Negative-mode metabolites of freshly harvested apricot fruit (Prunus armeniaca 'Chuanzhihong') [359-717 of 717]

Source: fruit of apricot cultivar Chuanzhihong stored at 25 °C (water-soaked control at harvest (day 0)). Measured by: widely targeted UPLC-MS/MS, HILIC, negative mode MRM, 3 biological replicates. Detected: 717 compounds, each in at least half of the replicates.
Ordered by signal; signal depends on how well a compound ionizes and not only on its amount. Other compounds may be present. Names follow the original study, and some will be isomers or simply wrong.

Cycloolivil 6-O-glucoside; 3-O-Galloylglucose (tentative); 4-O-Glucosyl-p-coumaric acid; Eriodictyol 8-C-glucoside (tentative); N-Acetyltryptophan; Decanoyl arabinosylglucoside; Sibiricose A6; Quinacyl syringic acid; 5-O-Caffeoylshikimic acid; 5-Acetamidopentanoic acid; 1-Naphthol (tentative); Methyl cumalate (tentative); 4-Hydroxy-2-oxoglutaric acid; 2-Naphthol (tentative); Ribose; 3-Hydroxy-4-methyl-2-tridecanoyloxypentanoic acid methyl ester; Colubrinic acid; 3-Deoxy-D-glycero-D-galacto-nonulosonic acid; Glyceric acid; 1,5-Anhydrosorbitol.
2-Hydroxyisocaproic acid; Olivil-4'-O-glucoside; Tricin-7-O-saccharic acid; Pimaric acid (tentative); Glucosyringic acid; Sucrose 6-phosphate; Hydroxypentadecenoic acid glucoside; 6-C-Glucosyl-2-hydroxynaringenin; 1-O-Feruloyl-beta-D-glucose (tentative) or 4-O-beta-D-Glucopyranosylferulic acid (tentative); Benzyl-(2''-O-glucosyl)glucoside (tentative); Sinapoylcaffeoyltartaric acid; Osmanthuside H (tentative); Glucaric acid; 2-O-alpha-D-Glucopyranosyl-ascorbic acid; Syringic acid 4-O-rhamnoside; 2-beta-D-Glucopyranosyloxy-5-hydroxyphenylacetic acid; 2-O-p-Coumaroylhydroxycitric acid; Kaurenoic acid (tentative); Tridecanedioic acid; Procyanidin B4.
4'-Demethyl-3,9-dihydroeucomin glucoside; Glucono-1,5-lactone; 6'-O-Glucosylaucubin; Eicosenoic acid; Galloyl acetyl glucoside; 3,13,15-Trihydroxyoleanane-12-one; Caffeoyl-O-mannitol; Trp-Phe; Rugosic acid A; 1-(4-Methoxyphenyl)-1-propanol; 9,12,13-Trihydroxy-10-octadecenoic acid; Glycerophosphoinositol; N-Acetylaspartic acid; Xanthosine; Gallocatechin 3-O-gallate; Benzyl-beta-gentiobioside (tentative); Dihydrodehydrodiconiferyl alcohol 9-O-beta-D-glucopyranoside; Tianshic acid; 4-(2,3-dihydroxypropyl)-5,6,8-trihydroxy-2-(hydroxymethyl)-1-methoxy-9H-xanthen-9-one; Manglieside D.
Glucosyl 2,6-dimethyl-8-oxoocta-2,6-dienoic acid; Erythronolactone; 3'-O-beta-D-Glucopyranosyl plumbagic acid; Nigrolineaxanthone K; Demethyl-erythro-guaiacylglycerol beta-sinapyl ether; 2,3,19,23-Tetrahydroxyurs-12-en-28-oic acid (tentative); Methoxy-erythro-guaiacylglycerol β-threo-syringylglycerol ether; Epicatechin gallate (tentative); Daphnetin; Trehalose 6-phosphate; Chrysoeriol 7-O-glucoside; 3,4-Dihydroxyallylbenzene-3-O-beta-D-glucopyranoside; Phe-HoPhe-OH; Cinchonain Ib; Vanillylmandelic acid; Syringin; Dehydroascorbic acid; 10-Acetylmonomelittoside; Vanillic acid 4-O-glucuronide; 13-Methylmyristic acid.
Phaseic acid; 3,6-Di-O-caffeoyl glucose (tentative); NADP+; Salicylic acid; 3-Guanidinopropionic acid; Glucose 1,6-bisphosphate; Naringenin 4'-O-glucoside (tentative); Sambunigrin; Propyl-alanine; Salirepin; Ellagic acid-4-O-glucoside; 3-Hydroxy-3-methyl-2-oxopentanoic acid; Isoascorbic acid 2-O-glucoside; N-(1-Deoxy-1-fructosyl)leucine; 1-Eicosanol; Erythorbic acid; dCMP; Hydroxytyrosol; 9,10,13-Trihydroxy-11-octadecenoic acid; Embelin.
UDP; 2,6-Dimethyl-7-octene-2,3,6-triol; Sieboldin; Oleanonic acid (tentative) or Mangiferonic acid (tentative); Xylitol (tentative); Erigeside B; 9-HODE (tentative); 3-Hydroxypalmitic acid (tentative); N1-Methyl-4-pyridone-3-carboxamide; 4-Hydroxybenzaldehyde; Glucosyl 6,9-dihydroxydec-4-enoic acid; Ricinoleic acid; N-Succinylproline; Butin-7-O-glucoside (tentative); Corosolic acid methyl ester; Leonoside E; Trifolin (tentative); Homogentisic acid (tentative); Benzoyl-beta-D-glucoside; Propionylglycine.
Artocarpanone; 5-O-p-Coumaroylquinic acid O-glucoside; Alangilignoside D; Fructose 1,6-bisphosphate; Pentadecanoic acid; Phytic acid; Asiatic acid; Hydroxyundecenoic acid sulfate; Methyl 14-methylpentadecanoate; 3,5-Dicaffeoylquinic acid; Schisanol; Hydroxyferulic acid glucoside; Morin (tentative); Nordihydrocapsiate; Coeloginin (tentative); Eucommiol; Taxifolin; Umbelliferone; 13-HODE (tentative); UDP-glucuronic acid.
3-O-Acetylpinobanksin (tentative); 2-Hydroxy-2-isobutylsuccinic acid; Ceanothic acid; 1-O-Cinnamoylglucose; Betulonic acid (tentative); Coumaroyl-forsythoside E; 2-Hydroxyhexadecanoic acid (tentative); Arabitol (tentative); Acetyl-2-beta-D-glucopyranosyloxy-5-hydroxyphenylacetic acid; alpha-Hydroxylinoleic acid (tentative); E-3,4,5'-Trihydroxy-3'-glucosylstilbene; 1,3,12-Nonadecatriene-5,14-diol; Lauric acid; N-Acetylisatin; Epigallocatechin gallate (tentative); Chrysoeriol 5-O-glucoside (tentative) or Kaempferide-3-O-glucoside (tentative); Eriocitrin; Arachidic acid; 1,6-Di-O-caffeoylglucose (tentative); 3-Dehydroshikimic acid.
Catechin-catechin-catechin; 2,6-Dimethoxy-4-hydroxyphenol 1-O-glucoside; Vanillic acid 4-O-glucoside; Hydroxyaloe-emodin-8-O-glucoside; Fraxetin-7,8-di-O-glucoside; 12-Hydroxystearic acid; Maleoyl-caffeoylquinic acid; Feruloylmalic acid; Docosatetraenoic acid; Cellobiose; Fustin; Salicylaldehyde; 6-O-p-Coumaroyl-beta-D-glucose (tentative); Gingerglycolipid A; Ginnalin A (tentative); Quercetin 3-(2''-acetylrhamnoside); 1-O-p-Coumaroyl-beta-D-glucose (tentative); Trachelosperonide B-1; Mandelic acid; Maplexin D (tentative).
2alpha,3alpha,23-Trihydroxyurs-12,20(30)-dien-28-oic acid (tentative); Procyanidin C1; Ribulose 5-phosphate; N-Malonyltryptophan; 2-Glucosyloxy-2-phenylacetic acid amide; Phosphoethanolamine; Glucosamine 1-phosphate; gamma-Glutamylphenylalanine; Argininosuccinic acid; Isosalicin; Eriodictyol-7-O-(6''-O-galloyl)glucoside; Demethyl coniferin; Erythrose 4-phosphate; 4-p-Coumaroyl-rhamnosyl-(1->6)-glucose; Teupolioside; Esculentoside E; cGMP; LPC 17:0; LPC O-16:1; Behenic acid.
Glutamine O-glycoside; 2-Hydroxy-9,12,15-octadecatrienoic acid; 1-Oxo-siaresinolic acid (tentative); Pinocembrin-7-O-(2''-O-arabinosyl)glucoside; 2-O-(1'-O-glucosylCaffeoyl)hydroxycitric acid; Canthoside A; Undecanedioic acid; N-Acetylthreonine; Creatine; Rosamultin (tentative); 3-Hydroxyphloretin 4'-O-glucoside; Rubuside I (tentative); Sibiricose A3; Hydroxygeranyl 6-O-xylopyranosyl-glucopyranoside; Ascorbic acid; 2-Hydroxy-4-methyl-3-undecanoyloxypentanoic acid methyl ester; 2-Benzothiazolinone; Rubusic acid; 2-Methyl-3-oxosuccinic acid; 6'-O-Sinapoylsucrose (tentative).
Dihydrophaseic acid glucoside; Catechin 4-beta-D-galactopyranoside (tentative); 1-O-Caffeoylxylose; Fortuneanoside C; 3,4-Cycloopen-cycloaltin-4(29),25-diene-24(R)-hydroxy-3-carboxylic acid; Procyanidin C2; Apigenin 7-O-glucoside (tentative) or Genistin (tentative); Tubuloside C; Oleuropeic acid; Epicatechin glucoside; 3-(4-Hydroxyphenyl)propionic acid (tentative); Kaempferol 3-caffeoyldiglucoside; Methyl vanillate; 5-O-Feruloylquinic acid glucoside (tentative) or 3-O-Feruloylquinic acid O-glucoside (tentative); Bergenin; 12-Methyltetradecanoic acid; Succinic semialdehyde; Epicatechin-3'-O-β-D-glucopyranoside (tentative) or Epicatechin-6-C-β-D-glucopyranoside (tentative); Melezitose; 3-Methylshikimic acid.
3,4-Dihydroxyphenethyl alcohol-8-O-[4-O-caffeoyl-beta-D-apinosyl(1->3)-beta-D-glucosyl(1->6)]-beta-D-glucoside; Indole-3-carboxylic acid (tentative); 4-Hydroxyacetophenone; 2',4',6'-Trihydroxyacetophenone; Pinoresinol (tentative); O-Caffeoyl maltotriose; Dioxindole-3-acetyl-3-O-glucoside; Isopimaric acid; Quercetin-3-O-(2''-O-acetyl)glucuronide; Mucic acid-1,4-lactone-2-O-gallate; Phenyllactic acid; 3-O-p-Coumaroylshikimic acid O-glucoside; 3-Cyanoalanine; Laminaran; Lirioresinol A; Gingerglycolipid B; Octyl 6-O-α-L-arabinopyranosyl-β-D-glucopyranoside; Feruloylcaffeoyltartaric acid; Phenylacetic acid; Eucalyptin.
Methyl 4-O-galloylchlorogenate; 2,6-Dimethoxybenzaldehyde (tentative); 9,16-Dihydroxypalmitic acid; N-Acetylasparagine; Arbutin; Dihydroferulic acid; Hesperetin-5,7-di-O-glucoside; p-Hydroxyphenyl-beta-D-allopyranoside; Graminone A glucoside; 4-Hydroxyphenyllactic acid (tentative); Brevifolin carboxylic acid; 4-Hydroxy-3,5-dimethoxybenzyl alcohol; 2-Hydroxy-4-methylpentanoic acid; Benzoyltartaric acid; Geranyl 3-O-xylopyranosyl-glucopyranoside; 1-Hydroxypinoresinol 4'-O-glucoside; 4-O-(6'-O-Glucosyl-4''-hydroxybenzoyl)-4-hydroxybenzyl alcohol; Tetradecanedioic acid; Aucubin; Aloesaponol I.
Nigaichigoside F1; Buddlenol D; 9-Hydroxyoctadeca-6,10,12,15-tetraenoic acid; Geniposidic acid; Disinapoyl glucoside; Fortuneanoside J; Juglanin; Isohemiphloin; Lactic acid; Phenyllactic acid (tentative); Oxalic acid; 4,5,8-Trihydroxy-alpha-tetralone; beta-Hydroxy-(3,4-dihydroxyphenylethanolyl)-glucoside; Methyl 2,4-dihydroxyphenylacetate (tentative); Nodakenin; 7-O-Galloyltricetiflavan; 2-O-Caffeoylhydroxycitric acid; 3-(4-Hydroxyphenyl)lactic acid (tentative); Erythro-Guaiacylglycerol-β-O-4'-dehydrodisinapyl ether; 2-Deoxyribose 5-phosphate (tentative).
Pantetheine; Hexadecanedioic acid; MGMG 18:2; Fortuneanoside I; Tetrahydroxyflavone-7-O-glucuronide (tentative); 2-Palmitoyl-sn-glycerol 3-O-diglucoside; UDP-N-acetylglucosamine; Cinnamtannin B1; Lawsoniaside; Agrimonolide; Erythro-Guaiacylglycerol-beta-sinapyl ether; Pilloin; Purpureaside C (tentative) or Echinacoside (tentative); Digallic acid; Indole-5-carboxylic acid (tentative); Phenylacetylglutamine; cis-Jasmone; 1-Octadecanol; Ferulic acid methyl ester; Caffeoyl-p-coumaroyltartaric acid.
Fortuneanoside A; Kaempferol 3-O-glucuronide (tentative); Panose; Naringin (tentative) or Narirutin (tentative); 2-Hydroxystearic acid (tentative); 13-Hydroxyoctadecatrienoic acid; Glucoacetosyringone; Digalactosylglycerol; Furanofructosyl-α-D-(3-mustard acyl)glucoside (tentative); 4-O-Galloyl-1-O-cinnamoyl-beta-D-glucose (tentative); 3-Methoxy-4-hydroxy-beta-phenylethoxy-O-beta-D-apiofuranosyl-(1->4)-alpha-L-rhamnopyranosyl-(1->3)-beta-D-glucopyranoside; Maplexin C (tentative); 4-Hydroxyphenyl 6-O-(2-methyl-3-hydroxypropionyl)-beta-D-galactopyranoside; Sebacic acid; Palmitic acid; Monogalloyl-diglucose; 3-Hydroxy-1-(4'-hydroxy-3'-methoxyphenyl)propan-1-one; p-Coumaroylmalic acid; 12,13-DiHOME; Swinhoeic acid (tentative).
Kumatakenin; Guaiacylglycerol-β-guaiacyl ether; UMP; 3,4-Dimethoxycinnamic acid; 3beta,6beta,19alpha,24-Tetrahydroxyurs-12-en-28-oic acid; Coniferyl alcohol; 2-Hydroxyoctadecanoic acid (tentative); Ficusesquilignan B; Erythro-Guaiacylglycerol-β-threo-syringylglycerol ether glucoside; Astilbin; 2-Hydroxyoleanolic acid; AICAR phosphate; 3,4-Dihydroxyacetophenone; Ethylparaben; 2-O-Salicyl-6-O-galloyl-glucose; 3,4-Dihydrocoumarin; Pomonic acid; Methyl p-coumarate; Hederagonic acid.